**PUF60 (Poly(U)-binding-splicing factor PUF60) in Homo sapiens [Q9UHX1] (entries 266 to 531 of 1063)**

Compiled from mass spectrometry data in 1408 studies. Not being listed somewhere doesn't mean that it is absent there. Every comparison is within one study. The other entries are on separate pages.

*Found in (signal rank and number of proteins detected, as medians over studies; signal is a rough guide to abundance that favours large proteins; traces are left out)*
* T47D cells — #540 of 4300 (8 studies, middle half 450 to 560)
* CD34+ hematopoietic stem/progenitor cells — #700 of 7000 (1 study)
* Panc-1 cells — #610 of 5300 (9 studies, middle half 500 to 680)
* neuroblastoma cells — #430 of 2700 (2 studies, 290 to 580)
* HFFF-TERT fibroblasts — #700 of 6900 (2 studies, 590 to 800)
* NCI-H1650 cells — #480 of 3300 (1 study)
* MOLM-13 cells — #580 of 4800 (4 studies, 300 to 700)
* OVCAR-3 cells — #720 of 7300 (3 studies, 440 to 720)
* HFFF-TERT fibroblasts (Homo sapiens with Vaccinia virus) — #700 of 6900 (2 studies, 600 to 800)
* GSC456 glioblastoma stem cells — #710 of 7000 (1 study)
* Expi293F cells — #490 of 3400 (1 study)
* 786-O cells — #370 of 1900 (2 studies, 280 to 460)
* NIH:OVCAR-3 cells — #600 of 4900 (1 study)
* peripheral blood mononuclear cells — #660 of 5900 (5 studies, 300 to 2500)
* iPSC-derived neural stem cells (Homo sapiens with Dengue virus) — #330 of 1500 (1 study)
* H9 embryonic stem cells — #580 of 4600 (1 study)
* A549 cells (Homo sapiens with Influenza B virus) — #620 of 5300 (1 study)
* Ewing sarcoma cells — #730 of 7300 (1 study)
* cancer-associated fibroblasts — #700 of 6700 (2 studies, 630 to 780)
* LNCaP cells — #610 of 5000 (8 studies, middle half 470 to 800)
* chronic lymphocytic leukemia cells — #540 of 3800 (3 studies, 530 to 600)
* DKFZ-BT40 cells — #660 of 5600 (1 study)
* ECRF24 cells — #500 of 3300 (1 study)
* pancreatic cancer cells — #690 of 6300 (3 studies, 360 to 810)
* THP-1 cells (Homo sapiens with Semliki Forest virus) — #620 of 4900 (1 study)
* spleen — #500 of 3200 (1 study)
* MOLT-16 cells — #510 of 3400 (1 study)
* MKL-1 cells (Homo sapiens with Merkel cell polyomavirus) — #550 of 3900 (1 study)
* iPSC-derived podocytes — #510 of 3400 (1 study)
* DLD-1 cells — #540 of 3800 (9 studies, middle half 420 to 600)
* PC-3 cells — #670 of 5800 (10 studies, middle half 570 to 820)
* OCI cells — #480 of 2900 (1 study)
* SW480 cells — #720 of 6500 (9 studies, middle half 590 to 900)
* endothelial cells — #590 of 4300 (1 study)
* memory T cells — #660 of 5500 (1 study)
* THP-1 cells — #590 of 4400 (20 studies, middle half 520 to 750)
* SKM-1 cells — #690 of 6000 (1 study)
* HK-2 cells (Homo sapiens with Severe acute respiratory syndrome coronavirus 2) — #590 of 4300 (1 study)
* Ishikawa cells — #660 of 5400 (2 studies, 650 to 660)
* SK-MEL-28 cells — #750 of 7000 (2 studies, 620 to 880)
* umbilical cord blood — #420 of 2200 (1 study)
* BT-20 cells — #700 of 6000 (2 studies, 550 to 850)
* SK-N-SH cells (Homo sapiens with Severe acute respiratory syndrome coronavirus 2) — #610 of 4600 (1 study)
* SUP-T1 cells — #470 of 2700 (2 studies, 380 to 560)
* SK-N-SH cells — #520 of 3300 (1 study)
* HFFF2 cells (Homo sapiens with Human betaherpesvirus 5) — #750 of 6800 (1 study)
* SK-N-SH cells (Homo sapiens with West Nile virus) — #510 of 3200 (1 study)
* VL-17A cells — #710 of 6100 (1 study)
* OKF6/TERT1 cells — #580 of 4100 (1 study)
* iPSC-derived retinal pigment epithelium — #790 of 7600 (1 study)
* NCI-H2030 cells — #680 of 5600 (2 studies, 620 to 740)
* low-grade serous ovarian carcinoma cell lines — #670 of 5500 (1 study)
* LUHMES cells — #630 of 4700 (2 studies, 500 to 750)
* frontal lobe — #500 of 3000 (1 study)
* Hep3B2.1-7 cells — #740 of 6600 (1 study)
* UT-7 cells — #700 of 5900 (1 study)
* bone marrow plasma cells — #650 of 4900 (2 studies, 400 to 900)
* Calu-3 cells — #800 of 7400 (2 studies, 420 to 1200)
* brainstem organoids — #510 of 3000 (1 study)
* OCI-AML3 cells — #660 of 5100 (2 studies, 600 to 720)
* astrocytes (Homo sapiens with Human immunodeficiency virus 1 with Severe acute respiratory syndrome coronavirus 2) — #700 of 5600 (1 study)
* IMR-32 cells — #520 of 3200 (1 study)
* CD8+ T cells — #480 of 2600 (3 studies, 400 to 910)
* C1R cells — #440 of 2200 (1 study)
* KM12L4a cells — #700 of 5600 (1 study)
* RD cells — #820 of 7700 (2 studies, 640 to 1000)
* HEL92.1.7 cells — #720 of 5800 (1 study)
* AsPC-1 cells — #590 of 4000 (3 studies, 570 to 850)
* placenta barrier model — #790 of 7000 (1 study)
* HepG2 cells — #720 of 5800 (21 studies, middle half 490 to 1000)
* LM3 cells — #690 of 5300 (1 study)
* fibroblasts (Homo sapiens with Murine respirovirus) — #810 of 7300 (1 study)
* QH cells — #560 of 3500 (1 study)
* tumor pericytes — #710 of 5600 (1 study)
* CD8+ CAR-T cells — #760 of 6400 (1 study)
* HCA2 fibroblasts — #420 of 2000 (1 study)
* pericytes — #770 of 6500 (1 study)
* SK-N-SH cells (Homo sapiens with Japanese encephalitis virus) — #540 of 3200 (1 study)
* HT-1080 cells — #650 of 4600 (4 studies, 310 to 870)
* PL-21 cells — #730 of 5700 (1 study)
* SK-BR-3 cells — #720 of 5600 (3 studies, 680 to 1000)
* LNCaP-abl cells — #420 of 1900 (1 study)
* Mono-Mac-6 cells — #750 of 6000 (1 study)
* OMM2.5 cells — #560 of 3400 (1 study)
* hematopoietic stem cells — #570 of 3500 (1 study)
* TIG-3 cells — #800 of 6700 (1 study)
* HepAD38 cells — #650 of 4400 (1 study)
* iPSC-derived neural stem cells (Homo sapiens with Zika virus) — #380 of 1500 (1 study)
* 22Rv1 cells — #690 of 5000 (8 studies, middle half 540 to 770)
* EOL-1 cells — #750 of 5900 (1 study)
* RS4;11 cells — #750 of 5800 (1 study)
* HFF-1 cells (Homo sapiens with Human betaherpesvirus 5) — #700 of 5100 (1 study)
* proximal tubular epithelial cells — #790 of 6400 (1 study)
* HUVEC — #780 of 6300 (6 studies, 440 to 1300)
* BE(2)-C cells — #730 of 5400 (2 studies, 360 to 1100)
* SEM cells — #890 of 8100 (1 study)
* HLE-B3 cells — #680 of 4600 (1 study)
* imBMEP-A cells — #590 of 3500 (1 study)
* SiHa cells (Homo sapiens with Human papillomavirus type 16) — #620 of 3900 (1 study)
* JeKo-1 cells — #740 of 5500 (1 study)
* interventricular septum — #740 of 5400 (1 study)
* A-498 cells — #730 of 5300 (2 studies, 550 to 910)
* AML cells — #760 of 5800 (4 studies, 540 to 880)
* HL-60 cells — #620 of 3800 (5 studies, 370 to 1100)
* fibroblasts — #760 of 5700 (6 studies, 510 to 1600)
* HMEC-1 cells — #580 of 3300 (1 study)
* N/TERT keratinocytes — #690 of 4700 (1 study)
* PC-3 and PC-3M cells — #520 of 2600 (1 study)
* iPSC-derived neural stem cells — #390 of 1500 (1 study)
* DKFZ-BT66 cells — #770 of 5700 (1 study)
* pancreatic duct-like organoids — #730 of 5200 (2 studies, 640 to 820)
* lymphoblastoid cells — #610 of 3600 (2 studies, 600 to 620)
* endometrium — #640 of 4000 (1 study)
* T24 cells — #680 of 4400 (4 studies, 380 to 1400)
* liver sinusoidal endothelial cells — #850 of 6800 (1 study)
* lentoid bodies — #960 of 8700 (1 study)
* mobilized peripheral blood CD34+ cells — #940 of 8300 (1 study)
* urothelial tumoroids — #640 of 3800 (1 study)
* H4 cells — #740 of 5100 (1 study)
* A549-ACE2 cells (Homo sapiens with Severe acute respiratory syndrome-related coronavirus) — #790 of 5700 (1 study)
* U937 cells — #760 of 5400 (6 studies, 450 to 2900)
* THP-1 macrophages — #660 of 4000 (10 studies, middle half 590 to 920)
* CaOV3 cells — #740 of 5000 (1 study)
* iPSC-derived cardiac cells — #870 of 6800 (1 study)
* MDA-MB-231 cells — #680 of 4100 (40 studies, middle half 510 to 840)
* kidney organoids — #650 of 3800 (2 studies, 430 to 870)
* NT2 cells — #820 of 6100 (2 studies, 750 to 890)
* SET-2 cells — #810 of 5900 (1 study)
* BT40 cells — #720 of 4600 (1 study)
* SUIT-2 cells — #500 of 2300 (2 studies, 490 to 520)
* SW48 cells — #610 of 3400 (1 study)
* osteoblasts — #890 of 7100 (1 study)
* hCMEC/D3 cells — #780 of 5500 (2 studies, 560 to 1000)
* OV231 cells — #900 of 7200 (1 study)
* 2102Ep cells — #600 of 3200 (1 study)
* kidney tubular epithelial cells — #1000 of 9200 (1 study)
* enteroids — #850 of 6300 (1 study)
* hTERT RPE-1 cells — #900 of 7100 (3 studies, 760 to 1000)
* BT12 cells — #520 of 2400 (1 study)
* umbilical vein endothelial cells — #780 of 5400 (5 studies, 380 to 880)
* OV81.2 cells — #910 of 7200 (1 study)
* fibroblasts (Homo sapiens with human cytomegalovirus) — #870 of 6600 (1 study)
* MM.1S cells — #800 of 5600 (8 studies, middle half 710 to 1100)
* SCaBER cells — #790 of 5400 (1 study)
* PLB-985 cells — #830 of 5900 (1 study)
* ARPE-19 cells — #870 of 6600 (2 studies, 580 to 1200)
* naive T cells — #790 of 5400 (1 study)
* WM239A cells — #910 of 7200 (1 study)
* HPAF-II cells — #660 of 3800 (2 studies, 650 to 680)
* liver metastasis — #900 of 7000 (1 study)
* breast tumor — #690 of 4100 (7 studies, 500 to 1200)
* Caki-2 cells — #620 of 3300 (1 study)
* astrocytes (Homo sapiens with Severe acute respiratory syndrome coronavirus 2) — #810 of 5600 (1 study)
* ovarian tumor — #930 of 7300 (3 studies, 490 to 970)
* trophectoderm stem cells — #590 of 3000 (1 study)
* induced hepatocytes — #830 of 5900 (1 study)
* oral squamous cell carcinoma tissue — #450 of 1700 (1 study)
* CuFi-5 cells — #660 of 3700 (1 study)
* MM6 cells — #840 of 5900 (1 study)
* pancreatic tumor epithelium — #610 of 3200 (1 study)
* NCI-H1975 cells — #810 of 5500 (2 studies, 710 to 910)
* Caki-1 cells — #520 of 2200 (3 studies, 410 to 540)
* SUIT-2.028 cells — #460 of 1700 (1 study)
* ACHN cells — #640 of 3400 (1 study)
* UPMD2 cells — #620 of 3200 (1 study)
* choroid plexus organoids — #880 of 6300 (1 study)
* leukemic stem/progenitor cells — #980 of 7800 (1 study)
* NCI-H838 cells — #620 of 3100 (1 study)
* H1299 cells — #940 of 7300 (3 studies, 660 to 1100)
* ME-1 cells — #840 of 5800 (1 study)
* HBEC3-KT cells — #760 of 4600 (1 study)
* UPMM3 cells — #630 of 3200 (1 study)
* bone marrow leukemic blasts — #520 of 2200 (1 study)
* Ramos cells — #750 of 4500 (5 studies, 420 to 1500)
* HGEK-16 gingival keratinocytes (Homo sapiens with Aggregatibacter aphrophilus) — #650 of 3300 (1 study)
* UMRC-2 cells — #550 of 2400 (1 study)
* lung microvascular endothelial cells — #760 of 4600 (1 study)
* MCF10A cells — #660 of 3400 (11 studies, middle half 480 to 900)
* H460 cells — #780 of 4800 (2 studies, 780 to 790)
* A549 cells (Homo sapiens with Severe acute respiratory syndrome coronavirus 2) — #720 of 4100 (4 studies, 420 to 1200)
* MDA-MB-435 cells — #510 of 2000 (1 study)
* Huh7 cells (Homo sapiens with Dengue virus) — #490 of 1800 (1 study)
* iPSC-derived cardiomyocytes — #780 of 4600 (8 studies, middle half 590 to 1100)
* MDA-MB-415 cells — #730 of 4000 (1 study)
* HFFF2 cells — #940 of 6700 (1 study)
* cortical organoids — #800 of 4800 (5 studies, 440 to 1100)
* prostate cancer organoids — #970 of 7100 (1 study)
* pericytes (Homo sapiens with Human immunodeficiency virus 1 with Severe acute respiratory syndrome coronavirus 2) — #930 of 6500 (1 study)
* brain microvascular endothelial cells — #800 of 4900 (5 studies, 680 to 1200)
* SD-1 cells — #870 of 5700 (1 study)
* bone marrow mesenchymal stem cells — #860 of 5500 (2 studies, 460 to 1300)
* Huh7 cells (Homo sapiens with Poliovirus) — #490 of 1800 (1 study)
* MFM223 and MDA-MB-231 cells — #960 of 6900 (1 study)
* gingival fibroblasts (Homo sapiens with Human alphaherpesvirus 1) — #840 of 5200 (1 study)
* ML-2 cells — #890 of 5800 (1 study)
* SK-OV-3 cells — #740 of 3900 (5 studies, 610 to 1200)
* pericytes (Homo sapiens with Severe acute respiratory syndrome coronavirus 2) — #960 of 6500 (1 study)
* diffuse intrinsic pontine glioma cells — #610 of 2600 (1 study)
* Huh7 cells (Homo sapiens with Zika virus) — #510 of 1800 (1 study)
* HD-MB03 cells — #790 of 4300 (2 studies, 680 to 910)
* iPSC-derived cardiomyocyte differentiation culture — #800 of 4400 (1 study)
* HGEK-16 gingival keratinocytes (Homo sapiens with Aggregatibacter aphrophilus with Aggregatibacter actinomycetemcomitans) — #700 of 3300 (1 study)
* hTERT-BJ-5ta fibroblasts — #580 of 2300 (1 study)
* AGS cells — #880 of 5300 (3 studies, 530 to 900)
* keratinocytes — #780 of 4100 (6 studies, 600 to 1600)
* HaCaT cells — #770 of 3900 (7 studies, 540 to 880)
* CD3+ T cells — #680 of 3100 (1 study)
* U-87 MG cells — #880 of 5200 (4 studies, 390 to 1300)
* Burkitt lymphoma tumor — #860 of 4900 (1 study)
* astrocytes — #780 of 4000 (3 studies, 630 to 1200)
* dental pulp stem cells — #810 of 4400 (1 study)
* HCCLM3 cells — #940 of 5800 (1 study)
* ChiPS4 cells — #770 of 3900 (1 study)
* teratoma — #720 of 3400 (1 study)
* H1792 cells — #670 of 2900 (1 study)
* RERF-LC-KJ cells — #710 of 3300 (1 study)
* dermal lymphatic endothelial cells — #860 of 4600 (1 study)
* skin tumor — #1000 of 6500 (1 study)
* induced neurons — #970 of 5900 (5 studies, 590 to 1400)
* BPH1 cells — #500 of 1600 (1 study)
* adipose-derived stem cells — #700 of 3100 (1 study)
* HGEK-16 gingival keratinocytes — #700 of 3100 (1 study)
* LGG275 astrocytoma cells — #920 of 5300 (1 study)
* glioblastoma cells — #900 of 5000 (6 studies, 290 to 1900)
* T cells — #780 of 3700 (7 studies, 460 to 1100)
* 92-1 cells — #690 of 2900 (1 study)
* SK-MEL-2 cells — #1000 of 6600 (1 study)
* low-density neutrophils — #730 of 3200 (1 study)
* UPMM2 cells — #700 of 3000 (1 study)
* SNU-423 cells — #1000 of 6600 (1 study)
* MNT-1 cells — #970 of 5800 (2 studies, 830 to 1100)
* midbrain organoids — #850 of 4400 (2 studies, 480 to 1200)
* PEO1 cells — #1000 of 6300 (1 study)
* NCH82 cells — #660 of 2600 (1 study)
* bronchial epithelial cells — #780 of 3700 (3 studies, 720 to 1300)
* MCF7-TR cells — #460 of 1300 (1 study)
* LN-18 cells — #620 of 2300 (1 study)
* neuroepithelial stem cells — #740 of 3200 (1 study)
* iPSC-derived cortical neurons — #960 of 5500 (2 studies, 580 to 1300)
* CHLA-266 cells — #680 of 2700 (1 study)
* ovarian carcinoma — #860 of 4400 (1 study)
* mesangial cells — #1100 of 6800 (1 study)
* RH36 cells — #850 of 4300 (1 study)
* stem cell-derived islets — #900 of 4700 (1 study)
* HGEK-16 gingival keratinocytes (Homo sapiens with Aggregatibacter actinomycetemcomitans) — #760 of 3300 (1 study)
* THP-1 cells (Homo sapiens with Mycobacterium marinum) — #730 of 3100 (1 study)
* HEK293A cells — #870 of 4400 (1 study)
* lung tumor — #910 of 4700 (5 studies, 660 to 1800)
* T2 cells — #910 of 4700 (1 study)
* jejunal enteroids — #1100 of 6700 (1 study)
* patient-derived tumoroids — #1100 of 6600 (1 study)
* HSMM-C3 cells — #860 of 4100 (1 study)
* regulatory T cells — #750 of 3100 (1 study)
* H1944 cells — #700 of 2700 (1 study)
* PL45 cells — #670 of 2500 (1 study)
* trophoblast stem cells — #980 of 5200 (2 studies, 910 to 1000)
* naive B cells — #780 of 3300 (2 studies, 640 to 920)
* EBC-1 cells — #960 of 5000 (2 studies, 730 to 1200)
* pluripotent stem cell-derived neurons — #870 of 4100 (1 study)
* iPSC-derived astrocytes — #1100 of 6800 (4 studies, 660 to 1500)
* colon organoids — #800 of 3300 (3 studies, 690 to 1000)
* iPSC-derived myoblasts — #1000 of 5700 (1 study)
* triple-negative breast cancer cells — #660 of 2300 (1 study)
* conventional CD4+ T cells — #760 of 3000 (1 study)
* pancreatic ductal adenocarcinoma cells — #530 of 1400 (1 study)
* Capan-2 cells — #680 of 2400 (3 studies, 620 to 900)